## Drosophila melanogaster su(r) Dihydropyrimidine dehydrogenase

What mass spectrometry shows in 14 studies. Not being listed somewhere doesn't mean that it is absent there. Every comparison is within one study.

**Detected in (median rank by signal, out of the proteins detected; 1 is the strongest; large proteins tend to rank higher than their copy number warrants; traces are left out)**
larva [#380 of 5100 (2 studies, 370 to 380)]
prepupa [#460 of 6900 (1 study)]
whole body [#680 of 3100 (3 studies, 420 to 1300)]
midgut [#460 of 1400 (3 studies, 370 to 490)]
S2 cells (Drosophila melanogaster with Cricket paralysis virus) [#480 of 1400 (1 study)]
S2 cells [#490 of 1400 (1 study)]
head [#1400 of 5300 (3 studies, 1200 to 1900)]
testis [#2200 of 5700 (1 study)]

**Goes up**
dissected guts of adult female Drosophila melanogaster; P. entomophila infection (16 h) vs uninfected: 1.7-fold (n=5)
whole third instar Drosophila melanogaster larvae; heterozygous dilp1 mutation vs mtDNA mutator alone: 1.5-fold (n=4)

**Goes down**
fat body of third instar Drosophila melanogaster larvae; POLγ exonuclease-deficient mtDNA mutator vs tamas wild-type control: 2.8-fold (n=4)
whole third instar Drosophila melanogaster larvae; POLγ exonuclease-deficient mtDNA mutator vs tamas wild-type control: 2-fold (n=4)

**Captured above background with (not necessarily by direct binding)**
NeutrAvidin pull-downs of biotinylated proteins from fat body of Drosophila melanogaster larvae 6 h after wing imaginal disc ablation; cytosolic V5-TurboID vs lacZ without TurboID: 9.9-fold (n=3)
NeutrAvidin pull-downs of biotinylated proteins from fat body of Drosophila melanogaster larvae 0 h after wing imaginal disc ablation; cytosolic V5-TurboID vs lacZ without TurboID: 22-fold (n=3)
NeutrAvidin pull-downs of biotinylated proteins from fat body of non-ablated Drosophila melanogaster larvae, sampled at the 0 h time point; cytosolic V5-TurboID vs lacZ without TurboID: 120-fold (n=3)
NeutrAvidin pull-downs of biotinylated proteins from fat body of non-ablated Drosophila melanogaster larvae, sampled at the 6 h time point; Golgi Mgat2-TurboID vs lacZ without TurboID: 3.8-fold (n=3)